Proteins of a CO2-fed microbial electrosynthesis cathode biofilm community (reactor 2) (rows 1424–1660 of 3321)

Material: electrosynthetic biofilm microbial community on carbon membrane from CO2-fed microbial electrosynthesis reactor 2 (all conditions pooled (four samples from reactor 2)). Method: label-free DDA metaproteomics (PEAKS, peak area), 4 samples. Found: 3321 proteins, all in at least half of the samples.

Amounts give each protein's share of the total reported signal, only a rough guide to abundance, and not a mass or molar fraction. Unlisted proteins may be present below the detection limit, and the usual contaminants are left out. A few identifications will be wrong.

Putative pyridoxal phosphate-dependent acyltransferase (CIMENPAC_151069): 26 ppm, detected in 3 of 4; hypothetical protein (CIMENPAC_131541): 26 ppm, detected in 3 of 4; hypothetical protein (CIMENPAC_51877): 26 ppm; Glyceraldehyde-3-phosphate dehydrogenase 1 (CIMENPAC_90545): 26 ppm, detected in 3 of 4; putative FAD-linked oxidoreductase (CIMENPAC_59870): 26 ppm, detected in 2 of 4; Sulfate adenylyltransferase (CIMENPAC_137672): 26 ppm, detected in 3 of 4; Long-chain-alcohol dehydrogenase 2 (CIMENPAC_45596): 26 ppm, detected in 3 of 4; hypothetical protein (CIMENPAC_56494): 26 ppm; Kynurenine formamidase (CIMENPAC_30424): 26 ppm, detected in 3 of 4; Imidazole glycerol phosphate synthase subunit HisH (CIMENPAC_52717): 26 ppm; hypothetical protein (CIMENPAC_18057): 26 ppm, detected in 3 of 4; Periplasmic (CIMENPAC_58219): 26 ppm; ATP-dependent Clp protease ATP-binding subunit ClpC1 (CIMENPAC_65805): 26 ppm, detected in 3 of 4; Alkyl hydroperoxide reductase C (CIMENPAC_103209): 26 ppm, detected in 3 of 4; Chaperone protein ClpB (CIMENPAC_66623): 26 ppm, detected in 2 of 4; 30S ribosomal protein S5 (CIMENPAC_64566): 26 ppm, detected in 3 of 4; Argininosuccinate synthase (CIMENPAC_65252): 26 ppm, detected in 3 of 4; Septum site-determining protein DivIVA (CIMENPAC_59181): 25 ppm; Iron-sulfur cluster assembly scaffold protein IscU (CIMENPAC_52066): 25 ppm; TonB-dependent receptor P26 (CIMENPAC_148919): 25 ppm; hypothetical protein (CIMENPAC_60068): 25 ppm; 4-deoxy-L-threo-5-hexosulose-uronate ketol-isomerase (CIMENPAC_33831): 25 ppm; Urocanate hydratase (CIMENPAC_81067): 25 ppm, detected in 3 of 4; hypothetical protein (CIMENPAC_12331): 25 ppm, detected in 3 of 4; Dihydroneopterin aldolase (CIMENPAC_59642): 25 ppm.
Bifunctional F420 biosynthesis protein FbiB (CIMENPAC_10849): 25 ppm, detected in 3 of 4; Leucine--tRNA ligase (CIMENPAC_59850): 25 ppm, detected in 3 of 4; hypothetical protein (CIMENPAC_133044): 25 ppm, detected in 3 of 4; Succinate--CoA ligase (CIMENPAC_64259): 25 ppm, detected in 3 of 4; hypothetical protein (CIMENPAC_56107): 25 ppm, detected in 3 of 4; Short-chain-enoyl-CoA hydratase (CIMENPAC_52089): 25 ppm; NAD-specific glutamate dehydrogenase (CIMENPAC_167702): 25 ppm, detected in 3 of 4; Triosephosphate isomerase (CIMENPAC_12021): 25 ppm, detected in 3 of 4; hypothetical protein (CIMENPAC_38071): 25 ppm, detected in 3 of 4; O-acetyl-L-homoserine sulfhydrylase (CIMENPAC_55703): 25 ppm; S-methyl-5'-thioadenosine phosphorylase (CIMENPAC_28413): 25 ppm; Phospho-2-dehydro-3-deoxyheptonate aldolase (CIMENPAC_59059): 25 ppm, detected in 3 of 4; 30S ribosomal protein S4 (CIMENPAC_65574): 25 ppm, detected in 2 of 4; Peptidoglycan-associated lipoprotein (CIMENPAC_85284): 25 ppm, detected in 3 of 4; 50S ribosomal protein L5 (CIMENPAC_52368): 25 ppm, detected in 3 of 4; 10 kDa chaperonin (CIMENPAC_33824): 25 ppm, detected in 3 of 4; Bifunctional PGK/TIM (CIMENPAC_18221): 25 ppm, detected in 3 of 4; PEP-dependent dihydroxyacetone kinase phosphoryl donor subunit DhaM (CIMENPAC_29026): 25 ppm, detected in 3 of 4; hypothetical protein (CIMENPAC_65883): 25 ppm; Kynurenine formamidase (CIMENPAC_51353): 24 ppm; Dihydroorotase (CIMENPAC_64429): 24 ppm, detected in 3 of 4; hypothetical protein (CIMENPAC_31506): 24 ppm, detected in 3 of 4; hypothetical protein (CIMENPAC_64625): 24 ppm, detected in 2 of 4; Bifunctional F420 biosynthesis protein FbiB (CIMENPAC_29613): 24 ppm; ATP synthase gamma chain (CIMENPAC_84118): 24 ppm, detected in 3 of 4.
Sec translocon accessory complex subunit YajC (CIMENPAC_74128): 24 ppm, detected in 3 of 4; Bifunctional homocysteine S-methyltransferase/5 10-methylenetetrahydrofolate reductase (CIMENPAC_56914): 24 ppm; Delta-aminolevulinic acid dehydratase (CIMENPAC_28436): 24 ppm; 2 3 4 5-tetrahydropyridine-2 6-dicarboxylate N-acetyltransferase (CIMENPAC_51534): 24 ppm; Oligoendopeptidase F plasmid (CIMENPAC_58945): 24 ppm, detected in 3 of 4; Negative regulator of genetic competence ClpC/MecB (CIMENPAC_56315): 24 ppm, detected in 3 of 4; Glyceraldehyde-3-phosphate dehydrogenase (CIMENPAC_43060): 24 ppm, detected in 2 of 4; Aldo-keto reductase IolS (CIMENPAC_66509): 24 ppm, detected in 3 of 4; hypothetical protein (CIMENPAC_12184): 24 ppm, detected in 2 of 4; Fructose-bisphosphate aldolase (CIMENPAC_51641): 24 ppm; hypothetical protein (CIMENPAC_170582): 24 ppm, detected in 3 of 4; Methionine-binding lipoprotein MetQ (CIMENPAC_65638): 24 ppm, detected in 3 of 4; 1 3-propanediol dehydrogenase (CIMENPAC_30402): 24 ppm, detected in 3 of 4; NADPH-dependent oxidoreductase (CIMENPAC_11951): 24 ppm, detected in 3 of 4; Peptide transporter CstA (CIMENPAC_36941): 24 ppm, detected in 3 of 4; hypothetical protein (CIMENPAC_66360): 24 ppm, detected in 3 of 4; hypothetical protein (CIMENPAC_145674): 23 ppm, detected in 3 of 4; hypothetical protein (CIMENPAC_133032): 23 ppm, detected in 3 of 4; hypothetical protein (CIMENPAC_04219): 23 ppm, detected in 3 of 4; Elongation factor Tu (CIMENPAC_67886): 23 ppm, detected in 3 of 4; Flagellin (CIMENPAC_125816): 23 ppm, detected in 3 of 4; Diacetylchitobiose uptake system ATP-binding protein MsiK (CIMENPAC_65721): 23 ppm, detected in 3 of 4; Putative 2-hydroxyacid dehydrogenase (CIMENPAC_59760): 23 ppm, detected in 3 of 4; hypothetical protein (CIMENPAC_02740): 23 ppm, detected in 3 of 4; L-glutamine:2-deoxy-scyllo-inosose aminotransferase (CIMENPAC_132989): 23 ppm, detected in 3 of 4.
hypothetical protein (CIMENPAC_174990): 23 ppm, detected in 2 of 4; Fructose-bisphosphate aldolase (CIMENPAC_77685): 23 ppm, detected in 2 of 4; hypothetical protein (CIMENPAC_142120): 23 ppm, detected in 3 of 4; Lactate utilization protein C (CIMENPAC_59743): 23 ppm, detected in 3 of 4; putative cysteine desulfurase (CIMENPAC_64628): 23 ppm, detected in 3 of 4; Adenine permease AdeQ (CIMENPAC_156725): 23 ppm, detected in 3 of 4; Single-stranded DNA-binding protein (CIMENPAC_111120): 23 ppm, detected in 2 of 4; Single-stranded DNA-binding protein (CIMENPAC_146162): 23 ppm, detected in 2 of 4; 1-deoxy-D-xylulose 5-phosphate reductoisomerase (CIMENPAC_64659): 23 ppm, detected in 3 of 4; Inosine-5'-monophosphate dehydrogenase (CIMENPAC_12265): 23 ppm, detected in 3 of 4; Formate--tetrahydrofolate ligase (CIMENPAC_20840): 23 ppm, detected in 3 of 4; hypothetical protein (CIMENPAC_59310): 23 ppm; hypothetical protein (CIMENPAC_10597): 23 ppm, detected in 3 of 4; Malate dehydrogenase (CIMENPAC_07341): 23 ppm, detected in 3 of 4; hypothetical protein (CIMENPAC_52154): 23 ppm, detected in 2 of 4; hypothetical protein (CIMENPAC_11630): 22 ppm, detected in 3 of 4; Propanediol utilization protein PduA (CIMENPAC_150750): 22 ppm, detected in 3 of 4; Adenine deaminase (CIMENPAC_66419): 22 ppm, detected in 2 of 4; Carbamoyl-phosphate synthase large chain (CIMENPAC_64829): 22 ppm, detected in 3 of 4; NADP-dependent malic enzyme (CIMENPAC_147052): 22 ppm, detected in 3 of 4; Thioredoxin 1 (CIMENPAC_59722): 22 ppm; hypothetical protein (CIMENPAC_29578): 22 ppm, detected in 3 of 4; Aerobic cobaltochelatase subunit CobN (CIMENPAC_57613): 22 ppm; hypothetical protein (CIMENPAC_57416): 22 ppm; NADPH dehydrogenase (CIMENPAC_66004): 22 ppm, detected in 3 of 4.
PEP-dependent dihydroxyacetone kinase ADP-binding subunit DhaL (CIMENPAC_29025): 22 ppm; hypothetical protein (CIMENPAC_34072): 22 ppm; RNA polymerase sigma factor RpoD (CIMENPAC_64934): 22 ppm, detected in 3 of 4; Formate dehydrogenase H (CIMENPAC_56054): 22 ppm, detected in 3 of 4; hypothetical protein (CIMENPAC_38997): 22 ppm, detected in 3 of 4; TonB-dependent receptor SusC (CIMENPAC_175449): 22 ppm; Phenylalanine--tRNA ligase beta subunit (CIMENPAC_65060): 22 ppm, detected in 3 of 4; hypothetical protein (CIMENPAC_57512): 22 ppm, detected in 3 of 4; Single-stranded DNA-binding protein (CIMENPAC_62591): 22 ppm; hypothetical protein (CIMENPAC_32376): 22 ppm; Multiple sugar-binding periplasmic receptor ChvE (CIMENPAC_37641): 22 ppm, detected in 2 of 4; Protein translocase subunit SecDF (CIMENPAC_11876): 22 ppm, detected in 3 of 4; putative M18 family aminopeptidase 1 (CIMENPAC_29368): 22 ppm; Nitric oxide reductase (CIMENPAC_103776): 22 ppm, detected in 3 of 4; hypothetical protein (CIMENPAC_28372): 22 ppm, detected in 2 of 4; 4-hydroxybutyryl-CoA dehydratase/vinylacetyl-CoA-Delta-isomerase (CIMENPAC_143259): 22 ppm; L-fucose isomerase (CIMENPAC_24379): 22 ppm; GTP cyclohydrolase 1 (CIMENPAC_65813): 22 ppm, detected in 3 of 4; Propanediol dehydratase medium subunit (CIMENPAC_167196): 22 ppm; hypothetical protein (CIMENPAC_64550): 22 ppm, detected in 3 of 4; Aromatic-amino-acid aminotransferase (CIMENPAC_46492): 21 ppm, detected in 3 of 4; Glycogen phosphorylase (CIMENPAC_58639): 21 ppm, detected in 3 of 4; Fructose-bisphosphate aldolase (CIMENPAC_20691): 21 ppm, detected in 3 of 4; 50S ribosomal protein L1 (CIMENPAC_51906): 21 ppm, detected in 3 of 4; 4-hydroxy-3-methylbut-2-enyl diphosphate reductase (CIMENPAC_59481): 21 ppm, detected in 3 of 4.
Adenylosuccinate synthetase (CIMENPAC_52185): 21 ppm, detected in 3 of 4; Pyrimidine/purine nucleoside phosphorylase (CIMENPAC_57018): 21 ppm, detected in 3 of 4; Phosphoribosylaminoimidazole-succinocarboxamide synthase (CIMENPAC_156732): 21 ppm, detected in 3 of 4; Monoacylglycerol lipase (CIMENPAC_28352): 21 ppm, detected in 3 of 4; hypothetical protein (CIMENPAC_11091): 21 ppm; Flavodoxin (CIMENPAC_56302): 21 ppm, detected in 3 of 4; Urocanate hydratase (CIMENPAC_173363): 21 ppm; hypothetical protein (CIMENPAC_57893): 21 ppm, detected in 3 of 4; Inosose dehydratase (CIMENPAC_51042): 21 ppm; 3-isopropylmalate dehydratase large subunit (CIMENPAC_52167): 21 ppm, detected in 3 of 4; hypothetical protein (CIMENPAC_56728): 21 ppm; 2 3-bisphosphoglycerate-independent phosphoglycerate mutase (CIMENPAC_28341): 21 ppm, detected in 2 of 4; Sirohydrochlorin cobaltochelatase (CIMENPAC_58734): 21 ppm, detected in 3 of 4; Periplasmic dipeptide transport protein (CIMENPAC_57626): 21 ppm, detected in 3 of 4; DNA-binding protein HRm (CIMENPAC_60273): 21 ppm, detected in 3 of 4; Rubrerythrin (CIMENPAC_39379): 21 ppm, detected in 3 of 4; ATP-dependent protease subunit ClpQ (CIMENPAC_59635): 21 ppm, detected in 2 of 4; hypothetical protein (CIMENPAC_58508): 21 ppm; Triosephosphate isomerase (CIMENPAC_90637): 21 ppm; Elongation factor Tu (CIMENPAC_150321): 20 ppm, detected in 3 of 4; hypothetical protein (CIMENPAC_107634): 20 ppm, detected in 2 of 4; L-cystine-binding protein FliY (CIMENPAC_55483): 20 ppm; Acetyl-CoA acetyltransferase (CIMENPAC_77946): 20 ppm, detected in 3 of 4; Putative septation protein SpoVG (CIMENPAC_90444): 20 ppm, detected in 3 of 4; Protein/nucleic acid deglycase 3 (CIMENPAC_131313): 20 ppm, detected in 3 of 4.
hypothetical protein (CIMENPAC_11513): 20 ppm, detected in 3 of 4; Triosephosphate isomerase (CIMENPAC_58275): 20 ppm, detected in 3 of 4; 50S ribosomal protein L16 (CIMENPAC_52373): 20 ppm, detected in 2 of 4; hypothetical protein (CIMENPAC_50777): 20 ppm; hypothetical protein (CIMENPAC_52060): 20 ppm, detected in 3 of 4; hypothetical protein (CIMENPAC_12112): 20 ppm, detected in 3 of 4; 30S ribosomal protein S7 (CIMENPAC_52567): 20 ppm, detected in 3 of 4; 30S ribosomal protein S7 (CIMENPAC_85474): 20 ppm; Calcium-transporting ATPase 1 (CIMENPAC_11996): 20 ppm, detected in 3 of 4; putative ABC transporter-binding protein (CIMENPAC_107361): 20 ppm, detected in 3 of 4; hypothetical protein (CIMENPAC_67152): 20 ppm, detected in 3 of 4; Putative aminopeptidase YsdC (CIMENPAC_19372): 20 ppm, detected in 3 of 4; hypothetical protein (CIMENPAC_10806): 20 ppm, detected in 2 of 4; Enolase (CIMENPAC_02758): 20 ppm, detected in 3 of 4; Adenylosuccinate lyase (CIMENPAC_65647): 20 ppm, detected in 3 of 4; hypothetical protein (CIMENPAC_66203): 20 ppm, detected in 2 of 4; 30S ribosomal protein S9 (CIMENPAC_56227): 20 ppm, detected in 3 of 4; Chaperone protein DnaK (CIMENPAC_172288): 20 ppm; hypothetical protein (CIMENPAC_57941): 20 ppm; 2 3-bisphosphoglycerate-independent phosphoglycerate mutase (CIMENPAC_58276): 20 ppm, detected in 2 of 4; Elongation factor G (CIMENPAC_21127): 20 ppm, detected in 2 of 4; V-type sodium ATPase subunit G (CIMENPAC_29785): 20 ppm, detected in 2 of 4; putative aminopeptidase (CIMENPAC_52136): 20 ppm, detected in 3 of 4; Lon protease 1 (CIMENPAC_60026): 20 ppm, detected in 3 of 4; putative ABC transporter ATP-binding protein (CIMENPAC_12201): 20 ppm, detected in 3 of 4.
GTP-sensing transcriptional pleiotropic repressor CodY (CIMENPAC_56195): 20 ppm, detected in 2 of 4; Aminomethyltransferase (CIMENPAC_38136): 20 ppm, detected in 3 of 4; 50S ribosomal protein L1 (CIMENPAC_15120): 20 ppm, detected in 3 of 4; tRNA modification GTPase MnmE (CIMENPAC_11092): 20 ppm, detected in 3 of 4; Dodecin (CIMENPAC_18206): 20 ppm, detected in 3 of 4; Exodeoxyribonuclease (CIMENPAC_11511): 19 ppm, detected in 3 of 4; hypothetical protein (CIMENPAC_11121): 19 ppm, detected in 2 of 4; DNA-binding protein HRm (CIMENPAC_111247): 19 ppm, detected in 3 of 4; Inositol 2-dehydrogenase/D-chiro-inositol 3-dehydrogenase (CIMENPAC_175393): 19 ppm, detected in 3 of 4; hypothetical protein (CIMENPAC_64912): 19 ppm, detected in 3 of 4; Siroheme synthase (CIMENPAC_57179): 19 ppm, detected in 3 of 4; 50S ribosomal protein L14 (CIMENPAC_52370): 19 ppm, detected in 3 of 4; V-type proton ATPase subunit E (CIMENPAC_11943): 19 ppm, detected in 2 of 4; Glycerol uptake facilitator protein (CIMENPAC_150741): 19 ppm, detected in 3 of 4; Fructose-bisphosphate aldolase (CIMENPAC_130603): 19 ppm, detected in 2 of 4; Bacterioferritin (CIMENPAC_18137): 19 ppm, detected in 3 of 4; Putative cryptic C4-dicarboxylate transporter DcuD (CIMENPAC_57711): 19 ppm, detected in 3 of 4; putative amino-acid ABC transporter-binding protein (CIMENPAC_30309): 19 ppm, detected in 3 of 4; hypothetical protein (CIMENPAC_59746): 19 ppm, detected in 3 of 4; Protein FixB (CIMENPAC_52754): 19 ppm; hypothetical protein (CIMENPAC_65895): 19 ppm, detected in 3 of 4; hypothetical protein (CIMENPAC_28368): 19 ppm, detected in 3 of 4; FhuE receptor (CIMENPAC_02855): 19 ppm, detected in 3 of 4; Sialic acid-binding periplasmic protein SiaP (CIMENPAC_33076): 19 ppm; DNA-directed RNA polymerase subunit beta (CIMENPAC_12011): 19 ppm, detected in 2 of 4.
Succinate--CoA ligase (CIMENPAC_40756): 19 ppm; 30S ribosomal protein S4 (CIMENPAC_52352): 19 ppm, detected in 2 of 4; Acyl carrier protein (CIMENPAC_113366): 19 ppm, detected in 3 of 4; hypothetical protein (CIMENPAC_164960): 19 ppm, detected in 3 of 4; Cold shock protein ScoF (CIMENPAC_65654): 19 ppm, detected in 2 of 4; Cold shock protein ScoF (CIMENPAC_176936): 19 ppm, detected in 2 of 4; Outer membrane protein A (CIMENPAC_50290): 18 ppm, detected in 3 of 4; hypothetical protein (CIMENPAC_132025): 18 ppm, detected in 3 of 4; hypothetical protein (CIMENPAC_10866): 18 ppm, detected in 3 of 4; Caffeyl-CoA reductase-Etf complex subunit CarD (CIMENPAC_59080): 18 ppm; Proton/glutamate-aspartate symporter (CIMENPAC_31683): 18 ppm; putative L-lysine-epsilon aminotransferase (CIMENPAC_167769): 18 ppm, detected in 3 of 4; Elongation factor G (CIMENPAC_152882): 18 ppm, detected in 2 of 4; Glucose-1-phosphate adenylyltransferase (CIMENPAC_65505): 18 ppm, detected in 3 of 4; Citrate lyase acyl carrier protein (CIMENPAC_58126): 18 ppm, detected in 3 of 4; Inosine-5'-monophosphate dehydrogenase (CIMENPAC_11489): 18 ppm, detected in 3 of 4; NADPH-dependent oxidoreductase (CIMENPAC_120907): 18 ppm, detected in 2 of 4; SusD-like protein (CIMENPAC_05842): 18 ppm; putative protein YciO (CIMENPAC_64882): 18 ppm, detected in 3 of 4; Na(+)-translocating ferredoxin:NAD(+) oxidoreductase complex subunit G (CIMENPAC_29371): 18 ppm; hypothetical protein (CIMENPAC_56865): 18 ppm; Enolase (CIMENPAC_44987): 18 ppm, detected in 3 of 4; hypothetical protein (CIMENPAC_10791): 18 ppm, detected in 3 of 4; Superoxide dismutase (CIMENPAC_133096): 18 ppm, detected in 3 of 4; hypothetical protein (CIMENPAC_65317): 18 ppm, detected in 3 of 4.
putative protein (CIMENPAC_64756): 18 ppm, detected in 2 of 4; Desulfoferrodoxin (CIMENPAC_172830): 18 ppm, detected in 3 of 4; Type 3 secretion system secretin (CIMENPAC_04288): 18 ppm, detected in 3 of 4; Glycine cleavage system H protein (CIMENPAC_53260): 18 ppm, detected in 2 of 4; Inosine-5'-monophosphate dehydrogenase (CIMENPAC_11639): 18 ppm, detected in 3 of 4; Phosphomannomutase/phosphoglucomutase (CIMENPAC_28234): 18 ppm, detected in 3 of 4; Homoisocitrate dehydrogenase (CIMENPAC_12426): 18 ppm, detected in 3 of 4; Lactaldehyde reductase (CIMENPAC_30202): 18 ppm, detected in 3 of 4; Polyphosphate kinase (CIMENPAC_65785): 18 ppm, detected in 3 of 4; Acetylornithine aminotransferase (CIMENPAC_56217): 18 ppm, detected in 3 of 4; Alanine--tRNA ligase (CIMENPAC_64819): 18 ppm, detected in 3 of 4; 60 kDa chaperonin (CIMENPAC_57056): 18 ppm.